# ATP-dependent RNA helicase dhh1 (drh-10), Neurospora crassa [Q7S5D9]

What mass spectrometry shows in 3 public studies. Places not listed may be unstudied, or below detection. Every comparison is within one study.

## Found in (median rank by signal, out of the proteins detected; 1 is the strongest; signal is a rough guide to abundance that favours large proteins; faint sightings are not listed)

cultured cells [rank 700 of 3200 (2 studies, 680 to 710)]
conidia [rank 760 of 3600 (1 study)]
mycelium [rank 1100 of 3600 (1 study)]